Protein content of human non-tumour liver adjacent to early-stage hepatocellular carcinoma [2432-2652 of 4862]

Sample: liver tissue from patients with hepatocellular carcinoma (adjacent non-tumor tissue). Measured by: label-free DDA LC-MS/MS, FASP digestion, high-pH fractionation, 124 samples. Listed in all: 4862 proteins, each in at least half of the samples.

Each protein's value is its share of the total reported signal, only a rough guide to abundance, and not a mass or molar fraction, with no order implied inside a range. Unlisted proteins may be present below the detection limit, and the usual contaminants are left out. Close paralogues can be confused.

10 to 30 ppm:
  ABCA8
  ABCB7
  ABCC3
  ADAM10
  ADPGK
  AGO2
  AGRN
  ALPL
  ALYREF
  ARHGEF12
  ARSD
  ATL2
  BCAM
  CA14
  CAMK1
  CASP1
  CD82
  CDS2
  CFHR3
  CHD4
  CHMP4A
  CNIH1
  CNOT1
  COPS7A
  CROCC
  CSNK2A2
  CXADR
  DCAF8
  DFFA
  DHRS2
  DKC1
  DUSP23
  EDF1
  EIF2B1
  ELMOD2
  F7
  FAM114A2
  FLAD1
  GGACT
  GLTP
  GNB4
  GNG2
  GSTM2
  HACD2
  HDAC1
  HERC4
  HIGD1A/HIGD1C
  HIP1R
  HLA-DPA1
  HSD17B7
  HSD3B7
  HTRA2
  HYI
  IDNK
  IFIT1
  IGKV1-5
  ITSN1
  KGD4
  KYAT3
  L3HYPDH
  LARP1
  LRG1
  MAN1A1
  MARCO
  METAP1
  MIEN1
  MRPS27
  MST1
  MTM1
  MYO1E
  NAAA
  NCEH1
  NDUFB7
  NGRN
  NME3
  NUBP1
  NUDT16
  NUDT21
  NUDT9
  NUP93
  OGA
  ORMDL3
  OXR1
  PDCD5
  PECAM1
  PEX11G
  PGP
  PLCD1
  PLOD3
  PPIE
  PPM1B
  PROS1
  PTCD3
  PTPN23
  PYCARD
  RAB17
  RAB3GAP2
  RANBP3
  RBM39
  RIGI
  RPS4Y1
  SARNP
  SART3
  SCAMP2
  SCO2
  SDF4
  SELENOF
  SF3A2
  SKIC2
  SLC39A7
  SLC3A2
  SMC3
  SNRPE
  SNU13
  SRM
  STX4
  SYPL1
  TBC1D9B
  TBRG4
  TMBIM6
  TNPO3
  TOMM40
  TP53I3
  TRIP6
  TSPAN14
  TSPO
  TUBB2A
  TXLNA
  TXNDC12
  UBE4A
  UFC1
  USP24
  WASF2
  WASHC4
  YES1
  ZC3H15

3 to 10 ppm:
  AARSD1
  ABRAXAS2
  AGFG2
  AIF1
  APOO
  ARHGAP17
  ATG7
  ATPAF1
  ATXN10
  BAIAP2
  BANF1
  BRCC3
  CACNA2D1
  CCAR1
  CCDC93
  CDA
  CHMP5
  CKAP5
  CPSF6
  DEK
  DTYMK
  EI24
  ELMO1
  EMD
  ENG
  EPS15L1
  FAAH
  FBL
  GCK
  GOLGA3
  GPR89B/GPR89A
  HCCS
  HMGB3
  ITGA9
  LPA
  LYN
  MAP2K1
  MAP2K3
  MAP2K4
  MARCKSL1
  MRPS22
  MTA2
  MTREX
  MTX2
  NECTIN2
  NOCT
  NT5C
  NUP155
  NUP205
  NUP214
  OPTN
  PAFAH1B3
  PANK4
  PBXIP1
  PDAP1
  PEX11B
  PI4KA
  PPM1G
  PPP1R12A
  PPP2R5A
  RELA
  RETREG3
  SEC62
  SIAE
  SLC19A3
  SLC30A1
  SRP9
  SRSF4
  STARD5
  STAT6
  STUB1
  SUMO1
  SYNE2
  SYVN1
  TAP2
  TCERG1
  TFAM
  TGFB1I1
  THBS1
  TRIM21
  TRNT1
  UBE3A
  VPS26C
  YKT6
  ZW10